== CCT3 – T-complex protein 1 subunit gamma in Equus caballus ==

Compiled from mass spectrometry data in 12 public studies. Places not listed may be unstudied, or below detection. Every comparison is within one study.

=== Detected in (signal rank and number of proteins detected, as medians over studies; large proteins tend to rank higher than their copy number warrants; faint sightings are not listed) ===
- myofibroblasts	no. 110 of 3200 (1 study)
- endometrium	no. 170 of 2000 (1 study)
- seminal plasma	no. 88 of 550 (1 study)
- right ventricle	no. 310 of 4600 (1 study)
- uterine fluid	no. 110 of 360 (1 study)
- dental pulp	no. 200 of 880 (1 study)
- superficial digital flexor tendon	no. 520 of 4600 (1 study)
- common digital extensor tendon	no. 480 of 3800 (1 study)
- deep digital flexor tendon	no. 500 of 3900 (1 study)
- sperm	no. 120 of 190 (2 studies, 110 to 130)
- yolk sac fluid	no. 240 of 660 (1 study)
- articular cartilage	no. 520 of 3000 (1 study)
- right atrium	no. 860 of 3900 (2 studies, 280 to 1400)
- left ventricle	no. 900 of 3600 (2 studies, 350 to 1400)
- left atrium	no. 1400 of 3100 (3 studies, 310 to 1400)